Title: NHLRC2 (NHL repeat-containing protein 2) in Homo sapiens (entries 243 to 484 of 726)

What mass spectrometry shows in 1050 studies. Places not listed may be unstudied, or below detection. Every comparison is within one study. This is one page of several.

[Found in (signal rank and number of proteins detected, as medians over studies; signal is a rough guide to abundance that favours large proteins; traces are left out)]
- brain [#1800 of 4900 (4 studies, 1100 to 2500)]
- RD cells [#2300 of 7700 (2 studies, 2200 to 2400)]
- breast [#1700 of 4200 (4 studies, 1300 to 2500)]
- dermal microvascular endothelial cells [#2100 of 6700 (2 studies, 1500 to 2800)]
- kidney tubulointerstitium [#2200 of 6800 (1 study)]
- iPSC-derived midbrain progenitor cells [#2100 of 6700 (1 study)]
- N/TERT keratinocytes [#1800 of 4700 (1 study)]
- iris [#1400 of 2800 (1 study)]
- A-498 cells [#1900 of 5300 (2 studies)]
- lung tumor [#2000 of 5700 (4 studies, 2000 to 2700)]
- LNCaP cells [#2100 of 6000 (7 studies, 610 to 2500)]
- SK-N-BE(2) cells [#2200 of 6600 (2 studies, 2100 to 2200)]
- blood outgrowth endothelial cells [#2400 of 8300 (1 study)]
- AC16 cells [#2100 of 6500 (2 studies, 2000 to 2300)]
- SK-N-BE(2) cells (Homo sapiens with Human alphaherpesvirus 3) [#2000 of 5600 (1 study)]
- 293T cells [#2000 of 5400 (2 studies, 1700 to 2200)]
- embryonic stem cells [#2400 of 8100 (4 studies, 2100 to 3900)]
- skin [#1700 of 4200 (6 studies, 1300 to 2500)]
- T24 cells [#1800 of 4400 (4 studies, 1200 to 3000)]
- fibroblasts [#2200 of 6800 (5 studies, 1000 to 4000)]
- A549 cells (Homo sapiens with Human adenovirus C serotype 5) [#2000 of 5600 (1 study)]
- OVSAHO cells [#1900 of 5000 (1 study)]
- bronchial epithelial cells (Homo sapiens with Severe acute respiratory syndrome-related coronavirus) [#2000 of 5400 (1 study)]
- pancreatic tumor [#2500 of 8200 (2 studies, 2000 to 2900)]
- OVCAR-8 cells [#2200 of 6300 (2 studies, 1700 to 2600)]
- SNU-387 cells [#2200 of 6300 (2 studies, 1900 to 2400)]
- A431/CCKBR cells [#1600 of 3500 (1 study)]
- glomerulus [#1500 of 2900 (2 studies, 1200 to 1700)]
- NCI-H1568 cells [#2300 of 7200 (1 study)]
- kidney tubular epithelial cells [#2600 of 9200 (1 study)]
- kidney cortex [#1900 of 4600 (2 studies, 1600 to 2100)]
- HFF-1 cells (Homo sapiens with Monkeypox virus) [#1500 of 3000 (1 study)]
- cancer cell lines [#2300 of 6900 (2 studies, 2000 to 2600)]
- telencephalic organoids [#2100 of 5900 (1 study)]
- iPSC-derived cortical neurons [#2000 of 5500 (2 studies, 1800 to 2200)]
- DLD-1 cells [#1900 of 4600 (7 studies, 1500 to 3000)]
- ERα-CALUX cells [#1900 of 4700 (1 study)]
- liver endothelial cells [#2500 of 8400 (1 study)]
- HFFF2 cells (Homo sapiens with Human betaherpesvirus 5) [#2300 of 6800 (1 study)]
- A431 cells [#2200 of 6200 (2 studies, 1900 to 2500)]
- A375R cells [#2100 of 5600 (1 study)]
- HPNE cells [#1900 of 4900 (1 study)]
- Calu-3 cells (Homo sapiens with Severe acute respiratory syndrome coronavirus 2) [#2400 of 7400 (3 studies, 1900 to 3500)]
- Caco-2 cells [#1900 of 4900 (6 studies, 470 to 5100)]
- cultured adipocytes [#2100 of 6000 (1 study)]
- OCI-Ly1 cells [#2500 of 7900 (1 study)]
- HEK293T cells (Homo sapiens with Severe acute respiratory syndrome coronavirus 2) [#2000 of 5200 (1 study)]
- U251 cells [#2000 of 5400 (3 studies, 1800 to 2600)]
- ACHN cells [#1600 of 3400 (1 study)]
- A549 cells (Homo sapiens with Severe acute respiratory syndrome coronavirus 2) [#1900 of 4500 (3 studies, 900 to 2200)]
- brain endothelial cells [#2600 of 8500 (1 study)]
- CHLA-266 cells [#1500 of 2700 (1 study)]
- SU-DIPGXIII cells [#1400 of 2600 (1 study)]
- adipocytes [#1700 of 3700 (2 studies, 1500 to 1900)]
- SUM159PT cells [#2100 of 5600 (5 studies, 1400 to 3400)]
- LS174T cells [#1900 of 4700 (2 studies, 1600 to 2300)]
- thyroid gland [#1800 of 4100 (2 studies, 1700 to 1800)]
- RC-K8 cells [#2500 of 7800 (1 study)]
- ovarian tumor [#2400 of 7300 (3 studies, 2100 to 3500)]
- paraganglioma [#1600 of 3500 (1 study)]
- exocrine pancreas parenchyma [#2200 of 5900 (1 study)]
- iPSC-derived cardiac cells [#2300 of 6800 (1 study)]
- SW480 cells [#2300 of 6900 (7 studies, 2100 to 3700)]
- organotypic epidermis [#2300 of 6700 (1 study)]
- HFF-1 cells [#2100 of 5400 (3 studies, 1600 to 2200)]
- MCF-7 cells [#2200 of 5900 (22 studies, middle half 1800 to 2400)]
- MelJuSo cells [#2300 of 6700 (1 study)]
- SCC13 cells [#1900 of 4400 (1 study)]
- iPSC-derived microglia [#2300 of 6700 (2 studies, 2100 to 2600)]
- gingival fibroblasts (Homo sapiens with Human alphaherpesvirus 1) [#2100 of 5200 (1 study)]
- femoral artery [#1700 of 3600 (1 study)]
- ARPE-19 cells [#2300 of 6600 (2 studies, 1600 to 3100)]
- monocytes [#1600 of 3000 (1 study)]
- MEL202 R625G-DEG cells [#2500 of 7900 (1 study)]
- MCF7-TR cells [#1600 of 3100 (1 study)]
- NCI-H1975 cells [#2100 of 5500 (2 studies, 1900 to 2400)]
- triple-negative breast cancer cells [#1400 of 2300 (1 study)]
- MO3.13 cells [#1600 of 3200 (1 study)]
- embryoid bodies [#2400 of 7200 (1 study)]
- Huh7 cells (Homo sapiens with SARS coronavirus) [#2300 of 6500 (1 study)]
- HFF-1 cells (Homo sapiens with Human betaherpesvirus 5) [#2100 of 5100 (1 study)]
- gastric cancer cell lines [#2500 of 7500 (1 study)]
- iPSC-derived midbrain dopaminergic neurons [#2400 of 6800 (2 studies, 1900 to 2800)]
- dermal fibroblasts [#2100 of 5300 (10 studies, middle half 1600 to 2300)]
- H4 cells [#2100 of 5100 (1 study)]
- MEG-01 cells [#2500 of 7300 (2 studies, 1900 to 3000)]
- trigeminal ganglion [#1400 of 2300 (1 study)]
- iPSC-derived neurons [#2400 of 6800 (6 studies, 1900 to 3000)]
- liver spheroids [#2200 of 5900 (1 study)]
- OMM2.5 cells [#1700 of 3400 (1 study)]
- C3A cells [#1700 of 3400 (1 study)]
- cardiac microtissue [#1700 of 3300 (1 study)]
- U937 cells [#2200 of 5800 (5 studies, 1900 to 3300)]
- ECRF24 cells [#1700 of 3300 (1 study)]
- CHME3 cells [#1800 of 3800 (1 study)]
- cardiac endothelial cells [#2700 of 8400 (1 study)]
- lung endothelial cells [#2700 of 8500 (1 study)]
- HepAD38 cells [#1900 of 4400 (1 study)]
- anterior lens capsule [#2200 of 5500 (1 study)]
- HK-2 cells (Homo sapiens with Severe acute respiratory syndrome coronavirus 2) [#1900 of 4300 (1 study)]
- glioblastoma stem cells [#1700 of 3400 (1 study)]
- A1847 cells [#2000 of 4400 (1 study)]
- THP-1 cells [#2200 of 5500 (14 studies, middle half 1800 to 2600)]
- kidney endothelial cells [#2700 of 8500 (1 study)]
- MM6 cells [#2300 of 5900 (1 study)]
- BLM cells [#2600 of 7700 (1 study)]
- THP-1 cells (Homo sapiens with Semliki Forest virus) [#2100 of 4900 (1 study)]
- renal proximal tubular epithelial cells [#2600 of 7500 (1 study)]
- SK-MEL-2 cells [#2400 of 6600 (1 study)]
- lung adenocarcinoma cells [#2500 of 7100 (2 studies, 2200 to 2800)]
- GAMG cells [#2500 of 7000 (2 studies, 2500 to 2600)]
- IGROV1 cells [#2200 of 5200 (1 study)]
- colon goblet cells [#2500 of 6800 (1 study)]
- PC-3 cells [#2400 of 6600 (8 studies, middle half 1700 to 2800)]
- esophagus [#2300 of 5800 (3 studies, 1300 to 3300)]
- ES-2 cells [#2100 of 4800 (1 study)]
- SK-OV-3 cells [#2000 of 4400 (4 studies, 1200 to 2200)]
- DU145 cells [#2400 of 6200 (2 studies, 2200 to 2500)]
- RPTEC/TERT1 cells [#1700 of 3300 (2 studies, 1700 to 1800)]
- bone marrow stromal stem cells [#1800 of 3700 (1 study)]
- KGN cells [#1900 of 4100 (3 studies, 840 to 2600)]
- OVCAR-3 cells [#2800 of 8700 (2 studies, 2200 to 3500)]
- transplanted colon organoids [#2100 of 4700 (1 study)]
- SK-HEP-1 cells [#1800 of 3600 (1 study)]
- skeletal muscle myotubes [#1800 of 3600 (1 study)]
- cultured cancer cells [#2800 of 8300 (1 study)]
- skin organoid epidermis [#2600 of 7100 (1 study)]
- HT-1080 cells [#2200 of 5000 (5 studies, 1400 to 2400)]
- Huh7 cells (Homo sapiens with Severe acute respiratory syndrome coronavirus 2) [#2700 of 7600 (1 study)]
- SCaBER cells [#2200 of 5400 (1 study)]
- Ramos cells [#2300 of 5500 (4 studies, 1900 to 2800)]
- T47D cells [#2100 of 4800 (7 studies, 1300 to 2400)]
- TEX cells [#2500 of 6800 (1 study)]
- LX-2 cells [#2600 of 7300 (2 studies, 2500 to 2700)]
- endothelial cells [#2000 of 4300 (1 study)]
- white matter [#2200 of 5200 (2 studies, 1800 to 2600)]
- NIH:OVCAR-3 cells [#2200 of 4900 (1 study)]
- bone marrow mesenchymal stromal cells [#2100 of 4800 (2 studies, 1700 to 2500)]
- Caki-1 cells [#1800 of 3400 (1 study)]
- renal proximal tubular epithelial cells (Homo sapiens with BK polyomavirus) [#2700 of 7500 (1 study)]
- epidermis of skin equivalent [#1900 of 3700 (1 study)]
- NALM-6 cells [#2800 of 8100 (1 study)]
- HUVEC [#2500 of 6500 (5 studies, 1600 to 2900)]
- ME-1 cells [#2400 of 5800 (1 study)]
- 22Rv1 cells [#2200 of 5100 (9 studies, middle half 1700 to 2500)]
- HL-60 cells [#2300 of 5500 (4 studies, 1800 to 2700)]
- brown adipocytes [#1700 of 3100 (1 study)]
- myoblasts [#1800 of 3400 (1 study)]
- pericytes [#2500 of 6500 (1 study)]
- Huh7 cells [#2700 of 7400 (9 studies, middle half 2200 to 3400)]
- cortical organoids [#2200 of 4900 (4 studies, 1100 to 4000)]
- temporal artery [#2000 of 4200 (1 study)]
- HepG2 cells [#2600 of 6700 (17 studies, middle half 2100 to 2900)]
- pleura [#2300 of 5500 (1 study)]
- liver [#2200 of 4900 (15 studies, middle half 1600 to 2400)]
- KM12 cells [#2600 of 6700 (1 study)]
- skin fibroblasts [#2000 of 4300 (8 studies, middle half 1600 to 2300)]
- prostate cancer cells [#2900 of 8400 (2 studies, 1700 to 4000)]
- frontal lobe [#1700 of 3000 (1 study)]
- prefrontal cortex [#2900 of 8500 (1 study)]
- blood neutrophils [#2000 of 4000 (6 studies, 850 to 2700)]
- neural stem cell spheroids [#1600 of 2600 (1 study)]
- IMR-90 cells [#2700 of 7500 (1 study)]
- KM12L4a cells [#2400 of 5600 (1 study)]
- K562 cells [#2500 of 6200 (20 studies, middle half 1900 to 2900)]
- liver sinusoidal endothelial cells [#2600 of 6800 (1 study)]
- iPSC-derived macrophages [#2700 of 7200 (2 studies, 1700 to 3600)]
- iPSC-derived astrocytes [#2600 of 6900 (3 studies, 1400 to 2700)]
- SGBS preadipocytes [#1600 of 2600 (1 study)]
- cardiac fibroblasts [#2000 of 3900 (1 study)]
- Huh7 cells (Homo sapiens with MERS coronavirus) [#2600 of 6900 (1 study)]
- T cells [#2200 of 4800 (4 studies, 1200 to 2700)]
- skeletal muscle fibers [#1500 of 2200 (3 studies, 1400 to 1600)]
- aortic endothelial cells [#2500 of 6100 (2 studies, 2400 to 2600)]
- mitral valve [#1700 of 3000 (1 study)]
- iPSC-derived endothelial cells [#2600 of 6700 (1 study)]
- monocyte-derived macrophages [#2400 of 5800 (5 studies, 2200 to 4000)]
- DKFZ-BT40 cells [#2400 of 5600 (1 study)]
- NCI-H838 cells [#1800 of 3100 (1 study)]
- JHOC-5 cells [#2700 of 6900 (2 studies, 2300 to 3000)]
- RCC4 cells [#2600 of 6300 (1 study)]
- Huh7 xenograft tumor (Homo sapiens with Mus musculus) [#2200 of 4400 (1 study)]
- Flp-In T-REx 293 cells [#3000 of 8300 (1 study)]
- iPSC-derived cardioids [#2200 of 4600 (1 study)]
- small airway [#1700 of 2600 (1 study)]
- HCC1937 cells [#2100 of 4100 (1 study)]
- iPSC-derived cardiomyocytes [#2600 of 6200 (5 studies, 1700 to 3500)]
- neutrophils [#1800 of 3100 (4 studies, 570 to 2100)]
- JJN-3 cells [#3000 of 8400 (1 study)]
- melanoma [#2800 of 7300 (3 studies, 2000 to 2800)]
- granulosa cells [#2400 of 5200 (2 studies, 2300 to 2500)]
- head and neck squamous cell carcinoma tumor [#3200 of 9200 (1 study)]
- LN-229 cells [#1800 of 2900 (1 study)]
- PL-21 cells [#2500 of 5700 (1 study)]
- OKF6/TERT1 cells [#2100 of 4100 (1 study)]
- foreskin fibroblasts [#2800 of 7200 (1 study)]
- keratinocytes [#2100 of 4200 (5 studies, 1700 to 2600)]
- Caco-2 cells (Homo sapiens with Severe acute respiratory syndrome coronavirus 2) [#2300 of 4900 (3 studies, 1900 to 2800)]
- Patu-T cells [#1700 of 2800 (1 study)]
- LNCaP AI cells [#2700 of 6700 (1 study)]
- HD-MB03 cells [#2200 of 4300 (2 studies, 1600 to 2800)]
- pericytes (Homo sapiens with Human immunodeficiency virus 1 with Severe acute respiratory syndrome coronavirus 2) [#2700 of 6500 (1 study)]
- olfactory neuroepithelial cells [#1800 of 2900 (1 study)]
- coronary artery smooth muscle cells [#2000 of 3600 (2 studies)]
- MM.1S cells [#2600 of 5900 (7 studies, 1800 to 3900)]
- myoblasts (Homo sapiens with Zika virus) [#1900 of 3300 (1 study)]
- Expi293F cells [#2000 of 3400 (1 study)]
- SiHa cells (Homo sapiens with Human papillomavirus type 16) [#2100 of 3900 (1 study)]
- placental villi [#1900 of 3200 (1 study)]
- luminal progenitor cells [#2600 of 5800 (1 study)]
- skin tumor [#2700 of 6500 (1 study)]
- OCI cells [#1700 of 2600 (1 study)]
- pericytes (Homo sapiens with Severe acute respiratory syndrome coronavirus 2) [#2700 of 6500 (1 study)]
- liver metastasis [#2800 of 7000 (1 study)]
- NB4 cells [#2400 of 4900 (2 studies, 1600 to 3100)]
- Kasumi-1 cells [#2400 of 5000 (2 studies, 2200 to 2600)]
- internal thoracic artery endothelial cells [#1900 of 3000 (1 study)]
- 143B cells [#2300 of 4500 (1 study)]
- cancer-associated fibroblasts [#2800 of 6700 (2 studies, 2400 to 3200)]
- carotid atherosclerotic plaque [#2300 of 4400 (1 study)]
- brainstem organoids [#1900 of 3000 (1 study)]
- THP-1 macrophages [#2600 of 5500 (6 studies, 1200 to 3500)]
- colon mucosa [#2100 of 3700 (4 studies, 1600 to 2100)]
- tonsil [#2400 of 5000 (1 study)]
- BE(2)-C cells [#2500 of 5400 (2 studies, 2000 to 3100)]
- jejunal enterocytes [#2700 of 6200 (1 study)]
- induced pluripotent stem cells [#3100 of 7800 (11 studies, middle half 2900 to 3600)]
- hepatocyte spheroids [#2000 of 3400 (2 studies, 1800 to 2200)]
- WM239A cells [#2900 of 7200 (1 study)]
- neuroblastoma cells [#2200 of 3800 (1 study)]
- cerebellum [#1900 of 2900 (1 study)]
- SK-N-BE(2)-C cells [#2400 of 4700 (1 study)]
- KURAMOCHI cells [#2500 of 5100 (1 study)]
- bone marrow mesenchymal progenitor cells [#2100 of 3500 (1 study)]
- ML-2 cells [#2700 of 5800 (1 study)]
- OPM-2 cells [#3200 of 8100 (1 study)]
- brain microvascular endothelial cells [#2500 of 4900 (5 studies, 2300 to 3800)]
- coronary artery endothelial cells [#2400 of 4800 (2 studies, 2200 to 2700)]
- SET-2 cells [#2700 of 5900 (1 study)]
- intrahepatic cholangiocarcinoma cell lines [#1800 of 2700 (1 study)]
- NBL-S cells [#2200 of 3900 (1 study)]
- hepatocytes [#2200 of 3800 (6 studies, 1500 to 3300)]